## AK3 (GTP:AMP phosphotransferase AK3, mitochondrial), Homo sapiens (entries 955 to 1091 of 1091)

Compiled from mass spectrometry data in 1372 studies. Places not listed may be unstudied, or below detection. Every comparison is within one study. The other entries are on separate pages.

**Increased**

- differentiation day 3 (72 h) vs proliferating myoblasts (day -1) [immortalized human KM155C25 skeletal muscle satellite cells]: 1.7-fold (n=3)
- differentiation day 4 (96 h) vs proliferating myoblasts (day -1) [immortalized human KM155C25 skeletal muscle satellite cells]: 1.9-fold (n=3)
- hepatocellular carcinoma vs intrahepatic cholangiocarcinoma on normal liver [fresh-frozen tumour tissue from patients with liver or bile duct cancers]: 2.9-fold (n=6)
- LNCaP prostate cancer cells vs benign RWPE-1 cells, both in MEM [human LNCaP prostate cancer cells vs human RWPE-1 benign prostate epithelial cells]: 4.2-fold (n=3)
- compound T (48 h) vs DMSO [human LNCaP cells]: 1.6-fold (n=3)
- fibrotic uninvolved airways vs non-fibrotic control airways [airway cells laser-microdissected from human lung tissue sections]: 1.7-fold (n=6)
- STARD7 shRNA knockdown vs control shRNA [human MCF7 breast cancer cells]: 1.9-fold (n=3)
- tamoxifen-resistant (TAMR) vs parental, both serum-starved and unstimulated [human MCF7 breast cancer cells]: 1.6-fold (n=3)
- palbociclib (7 days) vs DMSO, in serum-containing medium [human MDA-MB-231 breast cancer cells]: 2.6-fold (n=2)
- palbociclib (7 days) vs DMSO, serum-free medium for the last 24 h [human MDA-MB-231 breast cancer cells]: 2.6-fold (n=3)
- palbociclib (7 days) vs DMSO [serum-free culture medium of human MDA-MB-231 breast cancer cells]: 1.9-fold (n=3)
- radioresistant vs parental (radiosensitive) [human MDA-MB-231 triple-negative breast cancer cells]: 2.9-fold (n=3)
- doxycycline-induced CTTN knockdown vs uninduced [Mel-167 circulating melanoma tumor cell line with doxycycline-inducible CTTN shRNA]: 1.5-fold (n=3)
- doxycycline-induced EWSR1-FLI1 knockdown vs untreated [human MHH-ES-1 Ewing sarcoma cells with doxycycline-inducible EWSR1-FLI1 shRNA]: 2.5-fold (n=3)
- E14 (1 µM, 18 h) vs DMSO [human MM.1S multiple myeloma cells]: 2-fold (n=4)
- 100 nM crenolanib vs DMSO control [human MOLM-14 acute myeloid leukemia cells]: 1.4-fold (n=3)
- differentiation medium vs proliferation medium [immortalized human skeletal muscle cells (7304.1 line) in differentiation medium vs immortalized human skeletal muscle cells (7304.1 line) in proliferation medium]: 1.5-fold (n=3)
- day 10 vs day 1 of differentiation, without IGF1 [primary human myotubes differentiated in culture from skeletal muscle myoblasts in serum-free medium]: 1.5-fold (n=4)
- day 10 vs day 1 of differentiation, with IGF1 [primary human myotubes differentiated in culture from skeletal muscle myoblasts in serum-free medium]: 1.6-fold (n=4)
- ALKAL2 with lorlatinib vs ALKAL2 alone, 24 h [human NB1 neuroblastoma cells]: 1.5-fold (n=2)
- neural progenitor cells vs pluripotent stem cells [neural progenitor cells differentiated from human induced pluripotent stem cells vs human induced pluripotent stem cells]: 4.1-fold (n=6)
- day 21 neural stem cells vs day 0 iPSCs [3D neural stem cell spheroids derived from human SBAD2 iPSCs by neural induction vs human SBAD2 induced pluripotent stem cells]: 3.4-fold (n=5)
- doxycycline-induced CDS2 knockout vs DMSO vehicle [human OMM2.5 uveal melanoma cells expressing Cas9 with a doxycycline-inducible CDS2 sgRNA]: 1.3-fold (n=3)
- day 59 duct-like organoids vs day 13 pancreatic progenitors [pancreatic cells differentiated in vitro from human embryonic stem cell line HUES8]: 1.3-fold (n=3)
- 500 nM brequinar (7 days) vs DMSO [human PaTu-8902 pancreatic cancer cells]: 1.3-fold (n=3)
- 5 uM brequinar (7 days) vs DMSO [human PaTu-8902 pancreatic cancer cells]: 1.4-fold (n=3)
- 5 uM brequinar (24 h) vs DMSO [human PaTu-8988T pancreatic cancer cells]: 1.6-fold (n=3)
- fragile X syndrome vs control [neurons differentiated from human pluripotent stem cells]: 1.7-fold (n=4)
- day 18 vs day 0 of neuronal induction, 2D culture [human ReNcell neural stem cells differentiated into neurons]: 1.9-fold (n=2)
- day 3 vs day 0 of neuronal induction, 3D culture [human ReNcell neural stem cells differentiated into neurons]: 1.4-fold (n=2)
- palbociclib 6 days vs 2 days [human RPE1 cells arrested in G1 with palbociclib]: 1.5-fold (n=3)
- retinoic acid (7 days) vs vehicle [human SH-SY5Y neuroblastoma cells]: 1.6-fold (n=3)
- FT671 vs DMSO, undifferentiated [human SH-SY5Y neuroblastoma cells]: 1.6-fold (n=3)
- retinoic acid in 10% FBS for 6 days vs undifferentiated [human SH-SY5Y neuroblastoma cells]: 1.9-fold (n=3)
- retinoic acid then retinoic acid plus TPA in 10% FBS for 6 days vs undifferentiated [human SH-SY5Y neuroblastoma cells]: 1.8-fold (n=3)
- retinoic acid then retinoic acid plus TPA in 3% FBS for 6 days vs undifferentiated [human SH-SY5Y neuroblastoma cells]: 1.5-fold (n=3)
- differentiation for 10 days vs undifferentiated, wild type [human SH-SY5Y neuroblastoma cells]: 3-fold (n=3)
- 8 days vs 0 min of differentiation [human pluripotent stem cells differentiating into cerebral organoids]: 1.7-fold (n=4)
- FB23-2 (8 µM, 24 h) vs DMSO [patient-derived SU-DIPGXIII diffuse midline glioma cells]: 5.6-fold (n=3)
- MZ1-resistant vs parental [human SUM159 breast cancer cells]: 2.1-fold (n=4)
- hypoxia vs normoxia, both at pH 7.4 [human SW1222 colorectal cancer cells]: 1.6-fold (n=3)
- hypoxia vs normoxia, both at pH 6.4 [human SW1222 colorectal cancer cells]: 2.1-fold (n=3)
- acidic pH 6.4 vs pH 7.4, both in hypoxia [human SW1222 colorectal cancer cells]: 1.6-fold (n=3)
- oxaliplatin vs untreated, both with scramble siRNA [human SW620 colorectal cancer cells]: 2.9-fold (n=3)
- oxaliplatin vs untreated, both with OGT knockdown [human SW620 colorectal cancer cells]: 2.4-fold (n=3)
- Pladienolide B (1.5 nM, 48 h) vs untreated [human SW620 colorectal adenocarcinoma cells]: 1.4-fold (n=3)
- semantic dementia vs non-demented controls [laser-microdissected grey matter of temporal cortex from human post-mortem brain]: 1.8-fold (n=22)
- early-onset Alzheimer's disease vs age-matched cognitively unimpaired younger controls [post-mortem middle temporal lobe grey matter from human donors]: 1.7-fold (n=11)
- Semliki Forest virus infection vs mock [human THP-1 cells]: 1.6-fold (n=4)
- MVA infection (12 h) vs mock-infected (12 h) [PMA-differentiated human THP-1 macrophages]: 1.4-fold (n=2)
- MVA infection with cytosine arabinoside (12 h) vs mock-infected (12 h) [PMA-differentiated human THP-1 macrophages]: 1.3-fold (n=2)
- PMA-differentiated M0 macrophages vs undifferentiated THP-1 monocytes [PMA-differentiated human THP-1 macrophages vs human THP-1 cells]: 2-fold (n=3)
- 2% DMSO vs N2B27 medium without DMSO [human naive pluripotent stem cells differentiated in 2D culture toward trophectoderm]: 1.9-fold
- temozolomide for 6 days vs untreated [human U251 glioblastoma cells under continuous temozolomide treatment]: 2.2-fold (n=5)
- temozolomide for 10 days vs untreated [human U251 glioblastoma cells under continuous temozolomide treatment]: 1.9-fold (n=5)
- temozolomide for 13 days vs untreated [human U251 glioblastoma cells under continuous temozolomide treatment]: 1.6-fold (n=5)
- DON vs untreated [human U937 promonocytic cells]: 1.6-fold (n=3)
- DON plus prostratin vs untreated [human U937 promonocytic cells]: 1.6-fold (n=3)
- TBXT-inhibiting DARPin D4 vs control DARPin E3_5, both with non-targeting sgRNA [human UM-Chor1 chordoma cells expressing Cas9]: 2.5-fold (n=3)
- TBXT-inhibiting DARPin D4 vs control DARPin E3_5, both with IGFBP3 knockout [human UM-Chor1 chordoma cells expressing Cas9]: 2.3-fold (n=3)
- TA shRNA knockdown vs no knockdown, both with doxycycline for 9 days [human WaGa Merkel cell carcinoma cells]: 1.6-fold (n=3)
- TA shRNA knockdown vs wild type (10 days) [human WaGa Merkel cell carcinoma cells]: 1.5-fold (n=3)
- aging vs control [human WI-38 fibroblast cells]: 2-fold

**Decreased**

- TYW2 knockout vs wild type [human A375 melanoma cells]: 1.7-fold (n=6)
- term vs second trimester gestation [extracellular vesicles isolated from human amniotic fluid]: 4.7-fold (n=6)
- ulcerative colitis affected area vs control [ascending colon biopsies from pediatric patients]: 2.4-fold (n=30)
- ulcerative colitis affected area vs non-affected area [ascending colon biopsies from pediatric patients]: 4-fold (n=9)
- EBV infection (2 days) vs uninfected [primary B cells isolated from human peripheral blood and cultured]: 1.8-fold (n=3)
- EBV infection (4 days) vs uninfected [primary B cells isolated from human peripheral blood and cultured]: 1.9-fold (n=3)
- EBV infection (7 days) vs uninfected [primary B cells isolated from human peripheral blood and cultured]: 1.4-fold (n=3)
- 7 days storage vs immediate processing, citrate tube [large extracellular vesicles isolated from blood plasma of healthy adults]: 7.3-fold (n=3)
- triple-negative breast tumor vs matched adjacent non-tumor tissue [surgically resected breast tissue from patients with triple-negative breast cancer]: 2.1-fold (n=9)
- BT-549 triple-negative breast cancer cells vs non-tumorigenic MCF-10A cells [human BT-549 breast cancer cells vs human MCF-10A breast epithelial cells]: 3.5-fold (n=9)
- 3D culture vs 2D culture [human C3A hepatocellular carcinoma cells]: 1.7-fold (n=3)
- IFNα2a vs untreated, in USP18 knockout [human HAP1 cells]: quantified only in KO (n=3)
- BRG1 knockout after 8 months vs early time point [human HCT116 colorectal cancer cells]: 1.5-fold (n=2)
- HNF4A DNA-binding domain deletion vs wild type, at day 9 [hepatic progenitor cells (day 9 of differentiation) derived from human embryonic stem cells]: 2.1-fold (n=4)
- HNF4A DNA-binding domain deletion vs wild type, at day 16 [immature hepatocytes (day 16 of differentiation) derived from human embryonic stem cells]: 3.6-fold (n=4)
- iPSC 201B7 vs parental dermal fibroblasts [human induced pluripotent stem cells 201B7 vs human dermal fibroblasts HDF1388 in culture]: 3-fold (n=3)
- lesional psoriasis skin vs healthy control skin [laser-microdissected inner epidermis (excluding stratum corneum) of human skin biopsies]: 1.6-fold (n=8)
- passage 0 vs day 17 of differentiation [human induced pluripotent stem cells differentiated into keratinocytes in culture]: 1.6-fold (n=5)
- chronic BRAF-inhibitor resistant vs parental, both DMSO-treated [human K029A melanoma cells]: 3.2-fold (n=3)
- ATP6V1E1 knockdown vs non-targeting control [lysosomes isolated by Lyso-IP from human K562 CRISPRi cells (total lysosomal extract)]: 1.4-fold (n=3)
- hepatocellular carcinoma tumor vs adjacent non-tumor tissue [liver tissue from patients with hepatocellular carcinoma]: 2.3-fold (n=124)
- hepatocellular carcinoma tumor vs matched adjacent non-tumor tissue [liver tissue of hepatocellular carcinoma patients]: 2.3-fold (n=8)
- lymphocyte-rich hepatocellular carcinoma vs adjacent normal tissue [formalin-fixed paraffin-embedded liver tissue from patients with hepatocellular carcinoma]: 1.9-fold (n=13)
- severe alcohol-related hepatitis vs healthy liver [RIPA-insoluble protein fraction of human liver tissue]: 1.6-fold (n=11)
- MDA-MB-231 triple-negative breast cancer cells vs non-tumorigenic MCF-10A cells [human MDA-MB-231 breast cancer cells vs human MCF-10A breast epithelial cells]: 7.9-fold (n=9)
- wild-type CXCR4 overexpression vs control [human MDA-MB-231 breast cancer cells]: 1.9-fold (n=3)
- JNJ-64619178 plus indisulam (96 h) vs DMSO [human PSN1 pancreatic cancer cells]: 2.1-fold (n=8)
- 48 h after enzymatic dissociation vs undissociated monolayer [human induced pluripotent stem cell-derived retinal pigment epithelium monolayers]: 1.4-fold (n=3)
- miR-497-5p mimic vs negative control mimic [human RKO colorectal cancer cells]: 1.7-fold (n=3)
- lesional vs normally looking skin of psoriasis patients [skin biopsies of human volunteers and psoriasis patients]: 1.7-fold (n=5)
- 7 days after wounding vs 1 day after wounding [full-thickness skin biopsies from leg wounds of healthy older adults]: 1.4-fold (n=14)
- periprosthetic joint infection vs non-infectious arthroplasty failure [sonicate fluid from arthroplasty components removed at revision surgery from people]: 3-fold (n=24)
- SW620 vs SW480 cells [human SW620 colorectal adenocarcinoma cells vs human SW480 colorectal adenocarcinoma cells]: 1.4-fold (n=3)

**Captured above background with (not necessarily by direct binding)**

- UXT BioID vs EGFP BioID, with FBS [streptavidin pull-downs of BioID-labelled proteins from human Flp-In T-REx 293 cells]: quantified only in UXT FBS (n=3)
- UXT BioID vs EGFP BioID, starvation [streptavidin pull-downs of BioID-labelled proteins from human Flp-In T-REx 293 cells]: quantified only in UXT starved (n=3)
- MTS-APEX2 labelling pull-down vs negative control [streptavidin pull-downs of biotin-labelled proteins from human HEK293 cells expressing mitochondrial matrix-targeted APEX2]: quantified only in MTS-APEX2 (n=3)
- anti-SSBP1 antibody vs control IgG [antibody-guided proximity-labeling pull-downs from human HEK293T cells]: quantified only in SSBP1 antibody (n=3)
- AFG3L2-His pull-down vs cells without His-tagged bait [anti-His pull-downs from human HEK293T Flp-In T-REx cells after DSP cross-linking and digitonin lysis]: 2.4-fold (n=4)
- N3pSof probe (100 µM) vs DMSO [probe-labelled protein enrichments from human HEK293T cells]: quantified only in N3pSof 100 µM (n=4)
- N3pSof probe (200 µM) vs DMSO [probe-labelled protein enrichments from human HEK293T cells]: quantified only in N3pSof 200 µM (n=4)
- StcE E447D pull-down vs unenriched lysate [StcE E447D mucin pull-downs from human OVCAR-3 ovarian cancer cell lysate vs human OVCAR-3 ovarian cancer cell lysate]: 16-fold (n=3)

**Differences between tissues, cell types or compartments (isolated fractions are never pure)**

- embryonal carcinoma cells vs foreskin fibroblasts [Homo sapiens]: 3.5-fold lower (n=3)
- primary adipocytes vs stromal vascular fraction [Homo sapiens]: 1.5-fold higher (n=7)
- blood outgrowth endothelial cells vs umbilical vein endothelial cells, both untreated [Homo sapiens]: 1.5-fold higher (n=3)
- density fraction 4 (endo-lysosomal-enriched EVs) vs fraction 1 (plasma membrane-enriched EVs) [extracellular vesicles isolated by density gradient from postmortem brain tissue of individuals with Alzheimer's disease]: 2-fold lower (n=8)
- immune-enriched vs tumor-enriched cellular neighborhood [archival FFPE triple-negative breast cancer tissue, laser-microdissected cellular neighborhoods]: 1.7-fold lower (n=4)
- membrane/organelle fraction vs cytosol, resting cells [Homo sapiens CD4+ T cells]: 4.2-fold higher (n=3)
- cultured fibroblasts vs cultured keratinocytes [Homo sapiens]: 2.8-fold lower (n=5)
- embryonic stem cells vs foreskin fibroblasts [Homo sapiens]: 2-fold lower (n=3)
- fibroblastic foci vs IPF alveoli [laser-capture microdissected formalin-fixed lung tissue from humans]: 1.9-fold lower (n=12)
- fibroblasts vs iPSCs [Homo sapiens]: 1.8-fold higher (n=3)
- foreskin fibroblasts vs H9 embryonic stem cells [Homo sapiens]: 1.6-fold higher (n=3)
- foreskin fibroblasts vs HS980 embryonic stem cells [Homo sapiens]: 1.9-fold higher (n=3)
- nuclear vs cytoplasmic fraction, mock-infected [Homo sapiens foreskin fibroblasts]: 8.2-fold lower (n=3)
- HCT116 vs HCT15 cells, both with BSA vehicle [Homo sapiens]: 1.6-fold lower (n=6)
- nuclear fraction vs cytoplasmic fraction [Homo sapiens HEK293F cells]: quantified only in cytoplasm input (n=4)
- microsomes vs cell lysate [human HEK293T cells expressing cleavable epitope-tagged REEP5]: 3.1-fold lower (n=3)
- hepatic stellate cells vs hepatocytes [Homo sapiens]: 5.4-fold lower (n=3)
- HepG2 cells vs PH5CH hepatocytes [Homo sapiens]: 11-fold higher (n=3)
- HUVECs vs iPSCs [Homo sapiens]: 4.9-fold higher (n=3)
- KURAMOCHI vs OVSAHO cells [Homo sapiens]: 1.5-fold higher (n=6)
- KURAMOCHI vs CAOV3 cells [Homo sapiens]: 2.4-fold higher (n=6)
- liver sinusoidal endothelial cells vs hepatocytes [Homo sapiens]: 20-fold lower (n=3)
- MoVes vs small EVs [extracellular vesicles from human MDA-MB-231 breast cancer cells]: 35-fold higher (n=3)
- nucleus vs whole cell input [human neural stem cells]: 3.2-fold lower (n=4)
- nucleus vs cytosol [human neural stem cells]: 3.4-fold lower (n=4)
- PC3 vs 22RV1 cells, both vehicle controls in full medium [Homo sapiens]: 2.3-fold lower (n=2)
- RKO cells vs iPSCs [Homo sapiens]: 1.6-fold higher (n=3)
- skull vs pelvis [Homo sapiens]: 1.7-fold higher (n=15)
- subacromial bursa vs supraspinatus tendon [Homo sapiens]: 1.9-fold higher (n=7)
- fibroblast-like synoviocytes vs mesenchymal stromal cells [Homo sapiens]: 1.8-fold higher (n=5)
- extracellular vesicles vs whole cell lysate [Homo sapiens trophectoderm stem cells]: 1.6-fold lower (n=6)
- type 2 vs type 1 fibres, before training [Homo sapiens]: 1.8-fold lower (n=4)

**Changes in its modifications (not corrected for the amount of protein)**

- K171 acetylation (Q9UIJ7): HDAC3 knockout with catalytically inactive HDAC3 vs wild type [human HAP1 cells]: 1.4-fold lower (n=3)